# MBP2C, Protein MICROTUBULE BINDING PROTEIN 2C, Arabidopsis thaliana

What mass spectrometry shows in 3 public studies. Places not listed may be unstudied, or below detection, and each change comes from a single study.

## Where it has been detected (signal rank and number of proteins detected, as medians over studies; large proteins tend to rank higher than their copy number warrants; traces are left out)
* seedling; no. 3500 of 6800 (1 study)
* whole plant; no. 5900 of 10000 (1 study)

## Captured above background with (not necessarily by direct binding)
* anti-GFP pull-downs from nuclear extracts of induced inflorescences of Arabidopsis thaliana pSPL:SPL-GFP pAP1:AP1-GR ap1 cal plants at 9 days after induction vs nuclear extracts of induced inflorescences of Arabidopsis thaliana pSPL:SPL-GFP pAP1:AP1-GR ap1 cal plants at 9 days after induction | SPL-GFP anti-GFP pull-down vs input | 5x (n=4)